# Polar metabolites in human A549 lung cancer cells

Extracts of control human A549 lung adenocarcinoma cells were profiled by hydrophilic-interaction LC-MS in positive mode. The cells came from a study of SLC45A4, a solute carrier proposed to carry putrescine into peroxisomes, where it is converted to the neurotransmitter GABA via the arginine–ornithine–putrescine route. The panel covers amino acids, choline and creatine metabolites, nucleotides and intermediates of the polyamine and urea-cycle pathways.

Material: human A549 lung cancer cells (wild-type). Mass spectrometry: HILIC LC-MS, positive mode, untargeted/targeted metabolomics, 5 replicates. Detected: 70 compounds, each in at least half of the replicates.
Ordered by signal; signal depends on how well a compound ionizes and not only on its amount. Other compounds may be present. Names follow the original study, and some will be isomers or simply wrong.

Carnitine; Glutamic acid; Phosphocholine; Creatine; Glutathione; Betaine; Choline; Proline; Methylnicotinamide; Glutamine; Creatine phosphate; GABA; Arginine; Isoleucine; Leucine; Creatinine; Hypotaurine; Phenylalanine; NAD+; N-Acetylputrescine; Tyrosine; Methionine; UDP-N-acetylglucosamine; Pyridoxine; Threonine; Pyridoxal; ATP; Tryptophan.
Aspartic acid; Thiamine; CAR 12:0; N-Acetylglutamic acid; Serine; Phosphoethanolamine; Ornithine; CAR 16:0; Citrulline; UDP; S-Adenosylmethionine; Lysine; Carnosine; Glutathione disulfide; ADP; UTP; N-Acetylornithine; AMP; Glycerol 3-phosphate; Argininosuccinic acid; Adenosine; N-Acetylarginine; CTP; Glucosamine 6-phosphate; Glucose 6-phosphate; Indole-3-acetic acid; UDP-Glucose; Ophthalmic acid.
Dihydroxyacetone phosphate; N-Carbamoylaspartic acid; NADPH; GTP; CDP-ethanolamine; Fructose 1,6-bisphosphate; CMP; S-Adenosylhomocysteine; CDP-choline; Phosphoenolpyruvic acid; Homoarginine; Acetyl-CoA: seen in 4 of 5; GDP; GMP.

Carnitine, glutamate, phosphocholine, creatine and glutathione give the strongest signals, and methylnicotinamide, the product of nicotinamide N-methyltransferase, is also prominent. GABA and N-acetylputrescine rank well above ornithine and citrulline.